## Sus scrofa ADGRE5 – Adhesion G protein-coupled receptor E5

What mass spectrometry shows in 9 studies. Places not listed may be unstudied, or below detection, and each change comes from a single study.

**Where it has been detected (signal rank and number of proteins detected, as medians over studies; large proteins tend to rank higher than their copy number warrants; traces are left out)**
- anterior pituitary cells [no. 1700 of 6400 (1 study)]
- lung [no. 2300 of 6100 (1 study)]
- lung [no. 2100 of 4600 (1 study)]
- left atrium [no. 2400 of 5200 (1 study)]
- lung lower lobe [no. 1900 of 3200 (1 study)]
- airway leukocytes [no. 1600 of 2400 (1 study)]
- lung upper lobe [no. 1800 of 2900 (1 study)]
- right ventricle [no. 2500 of 5000 (1 study)]
- right atrium [no. 2600 of 5200 (1 study)]
- left ventricle [no. 2600 of 5000 (1 study)]
- endometrium [no. 3100 of 5100 (1 study)]
- longissimus dorsi muscle [no. 3200 of 5100 (1 study)]
- pancreas [no. 4600 of 6900 (1 study)]

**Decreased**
- 6 months vs 0 months old, small-body Lijiang pigs [longissimus dorsi muscle of small-body Lijiang pigs]: 1.7-fold (n=3)